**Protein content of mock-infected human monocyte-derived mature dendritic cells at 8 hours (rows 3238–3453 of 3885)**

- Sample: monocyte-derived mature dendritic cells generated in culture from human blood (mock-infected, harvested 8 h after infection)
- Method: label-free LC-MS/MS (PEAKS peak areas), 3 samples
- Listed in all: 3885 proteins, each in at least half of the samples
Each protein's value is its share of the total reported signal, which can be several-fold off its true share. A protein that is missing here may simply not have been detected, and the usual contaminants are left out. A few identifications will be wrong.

gene name	accession	abundance (ppm)	found in
HDAC3	O15379	9.2	3/3
ARMC10	Q8N2F6	9.2	3/3
MRPL9	Q9BYD2	9.2	3/3
DHRS7B	A0A0C4DGQ8	9.2	3/3
EXOSC6	Q5RKV6	9.1	2/3
ADAM17	P78536	9.1	3/3
CPQ	Q9Y646	9	3/3
CASP9	Q5JRU2	9	3/3
NFXL1	Q6ZNB6	9	3/3
SPRED2	Q7Z698	9	3/3
PPTC7	Q8NI37	9	3/3
CREB1	P16220	9	3/3
ACYP1	G3V2U7	8.9	3/3
FRMD8	Q9BZ67	8.9	3/3
JAK1	P23458	8.9	3/3
IMPACT	Q9P2X3	8.9	3/3
C2CD2L	O14523	8.9	3/3
ITCH	Q96J02	8.8	3/3
BCLAF1	E9PK91	8.8	2/3
B4GALT1	P15291	8.8	3/3
CDC73	Q6P1J9	8.8	3/3
IRAK4	Q9NWZ3	8.8	3/3
MYCBP2	O75592	8.8	2/3
CIC	I3L2J0	8.8	3/3
RASA2	Q15283	8.8	3/3
PLEKHA2	Q9HB19	8.8	2/3
LEO1	Q8WVC0	8.7	3/3
AIFM2	Q9BRQ8	8.7	2/3
CLPTM1L	G5E9Z2	8.7	3/3
IK	Q13123	8.7	2/3
BCKDHA	P12694	8.7	3/3
WAC	Q9BTA9	8.6	3/3
COG2	Q14746	8.6	3/3
MIA3	Q5JRA6	8.6	3/3
ZFYVE1	Q9HBF4	8.6	3/3
METTL3	Q86U44	8.6	3/3
WASH6P	Q9NQA3	8.5	2/3
RAB22A	Q9UL26	8.5	2/3
CCZ1B	P86790	8.5	2/3
PPFIBP1	Q86W92	8.5	3/3
TRIM26	Q12899	8.5	3/3
LRRC8C	Q8TDW0	8.5	3/3
HSPA14	Q0VDF9	8.5	2/3
UBE2J1	Q9Y385	8.5	3/3
UBE4B	O95155	8.5	2/3
SLIT1	O75093	8.4	2/3
RAB29	O14966	8.4	3/3
COMMD5	Q9GZQ3	8.4	3/3
CAMSAP1	Q5T5Y3	8.4	3/3
FYB1	O15117	8.3	2/3
CWC15	Q9P013	8.3	3/3
LARP4	Q71RC2	8.3	3/3
POU2F1	A0A0C4DG88	8.2	3/3
DNTTIP1	H7C1M5	8.2	3/3
UBAP1	Q9NZ09	8.2	2/3
TMEM222	Q9H0R3	8.1	3/3
KLC4	Q9NSK0	8.1	3/3
ZFYVE26	Q68DK2	8.1	2/3
CETN2	P41208	8.1	3/3
AQR	O60306	8.1	3/3
RNF31	Q96EP0	8.1	3/3
CCDC50	Q8IVM0	8.1	3/3
KIAA2013	Q8IYS2	8.1	3/3
AMPD3	Q01432	8.1	3/3
MPP1	Q00013	8	3/3
CMC1	H7C3D8	8	3/3
DDX21	Q9NR30	8	3/3
MRI1	Q9BV20	8	2/3
ASH2L	F5H8F7	8	3/3
ARMC6	Q6NXE6	8	3/3
SSH3	Q8TE77	8	3/3
PMVK	Q15126	8	3/3
ECI2	O75521	8	3/3
NUP205	Q92621	8	3/3
CLASP2	E7EW49	8	3/3
RASAL1	O95294	8	2/3
TARS2	Q9BW92	8	3/3
RMDN3	Q96TC7	7.9	2/3
EXOC5	A0A0A0MSI8	7.9	3/3
EIPR1	Q53HC9	7.9	3/3
AP5Z1	O43299	7.9	2/3
ELMSAN1	A0A1C7CYX1	7.9	3/3
YME1L1	Q96I63	7.9	2/3
FADD	Q13158	7.9	2/3
TNIP2	Q8NFZ5	7.8	3/3
FIG4	Q92562	7.8	3/3
RNF170	Q96K19	7.8	2/3
RILP	Q96NA2	7.8	3/3
SMARCD1	Q96GM5	7.8	3/3
CC2D1B	H7C1U3	7.8	2/3
CYP51A1	Q16850	7.8	2/3
HNRNPLL	B7WPG3	7.8	3/3
SEH1L	Q96EE3	7.7	3/3
TFIP11	Q9UBB9	7.7	3/3
TMSB4X	P62328	7.7	3/3
TMEM87B	Q96K49	7.7	3/3
SIRT2	Q8IXJ6	7.7	3/3
NACC1	Q96RE7	7.7	3/3
THBS1	P07996	7.6	3/3
CFLAR	O15519	7.6	2/3
ACSS1	Q9NUB1	7.6	3/3
ARFGAP3	Q9NP61	7.6	3/3
FMR1	G3V0J0	7.6	3/3
WDR91	A4D1P6	7.6	3/3
GLYR1	K7EMM8	7.6	3/3
COG6	Q9Y2V7	7.6	2/3
SURF1	Q15526	7.6	3/3
GTF2B	Q00403	7.5	3/3
GTF2F1	P35269	7.5	3/3
STK38L	Q9Y2H1	7.5	3/3
BRD4	O60885	7.5	3/3
TRAPPC9	Q96Q05	7.5	3/3
CRYL1	Q9Y2S2	7.5	3/3
FNTB	P49356	7.5	3/3
STRN4	F5GYK2	7.5	3/3
DCAF6	Q58WW2	7.5	3/3
CDKN1B	P46527	7.5	3/3
RUNX3	Q13761	7.4	3/3
KIF1B	A0A087WWA3	7.4	3/3
UPF2	Q9HAU5	7.4	3/3
MAPKBP1	O60336	7.4	3/3
THOC7	Q6I9Y2	7.4	3/3
ITGB7	P26010	7.4	3/3
PCCA	P05165	7.4	3/3
PFKFB2	O60825	7.3	2/3
APOO	H7C1U8	7.3	3/3
FECH	P22830	7.3	3/3
PTBP1	A0A0U1RRM4	7.3	2/3
SMG1	Q96Q15	7.3	3/3
TOR2A	Q5JU69	7.3	3/3
UMAD1	C9J7I0	7.3	3/3
REEP3	Q6NUK4	7.3	2/3
CRTC2	Q53ET0	7.3	3/3
RBBP5	Q15291	7.3	3/3
TRIM38	O00635	7.3	3/3
GET4	Q7L5D6	7.2	2/3
MRPL53	Q96EL3	7.2	2/3
MT-ND4	P03905	7.2	3/3
XRCC4	Q13426	7.2	3/3
GATM	P50440	7.2	3/3
RIMOC1	A6NDU8	7.2	3/3
ZC3H7A	Q8IWR0	7.2	3/3
HOMER1	Q86YM7	7.1	3/3
H1-2	P16403	7.1	3/3
NCBP3	Q53F19	7.1	2/3
MZT2B	H7BZ50	7.1	3/3
HPS5	Q9UPZ3	7.1	2/3
PSD3	Q9NYI0	7.1	3/3
SCRIB	Q14160	7.1	3/3
PPP2R5E	Q16537	7.1	2/3
OAS1	P00973	7	2/3
SLC7A5	Q01650	7	3/3
PLD2	O14939	7	3/3
RHOT1	H7BXZ6	7	3/3
NELFCD	Q8IXH7	7	2/3
IFIT5	Q13325	7	3/3
EDC3	Q96F86	6.9	3/3
ZMIZ1	Q9ULJ6	6.9	2/3
ASRGL1	Q7L266	6.9	3/3
MIB1	Q86YT6	6.9	3/3
KDM2B	Q8NHM5	6.9	3/3
TRAPPC5	Q8IUR0	6.9	3/3
COMMD7	Q86VX2	6.9	2/3
RNF40	O75150	6.9	3/3
VDAC3	Q9Y277	6.9	2/3
MATK	K7EQY5	6.9	2/3
SLMAP	Q14BN4	6.8	3/3
WDR7	Q9Y4E6	6.8	3/3
SLC30A1	Q9Y6M5	6.8	2/3
CDK9	P50750	6.8	3/3
ZNF185	H0Y704	6.8	3/3
B3GLCT	Q6Y288	6.8	3/3
ANKMY2	Q8IV38	6.7	3/3
RNF20	Q5VTR2	6.7	3/3
PPIG	Q13427	6.7	2/3
TXNL4A	P83876	6.7	3/3
FCHO2	Q0JRZ9	6.7	3/3
CDC42EP4	Q9H3Q1	6.6	3/3
INIP	Q9NRY2	6.6	3/3
WDR33	Q9C0J8	6.6	3/3
COMMD6	Q7Z4G1	6.6	2/3
IFT27	F5GZ09	6.6	2/3
SELENOO	A0A087X0Q9	6.6	2/3
NEDD1	Q8NHV4	6.6	3/3
BCCIP	Q9P287	6.6	3/3
STRADA	Q7RTN6	6.6	3/3
GGT5	P36269	6.5	3/3
PAPOLA	P51003	6.5	3/3
DDX46	A0A0C4DG89	6.5	3/3
TIMM10B	Q9Y5J6	6.5	3/3
WAPL	Q7Z5K2	6.5	3/3
PPIE	E9PKY5	6.5	3/3
CNNM4	Q6P4Q7	6.5	3/3
PLGRKT	Q9HBL7	6.5	3/3
GTF3C5	Q9Y5Q8	6.5	3/3
DAB2	P98082	6.5	3/3
ZNF687	F8WCX2	6.4	2/3
LMAN2L	Q9H0V9	6.4	2/3
DENND1B	Q6P3S1	6.4	2/3
RBM5	P52756	6.4	3/3
CHCHD3	Q9NX63	6.4	2/3
NMD3	Q96D46	6.3	3/3
GCSAM	C9IY73	6.3	3/3
RASAL2	Q9UJF2	6.3	2/3
ERLIN1	O75477	6.3	3/3
CTTNBP2NL	Q9P2B4	6.3	2/3
SELENOS	A0A182DWI4	6.3	2/3
COG7	P83436	6.3	3/3
EIF4E2	B9A044	6.3	2/3
AAAS	Q9NRG9	6.3	3/3
VWA8	A3KMH1	6.3	2/3
ASAP2	O43150	6.3	3/3
PPCDC	H3BSE3	6.3	3/3
BZW2	E7ETZ4	6.2	2/3
TPM1	H0YK48	6.2	3/3
STAG1	Q8WVM7	6.2	3/3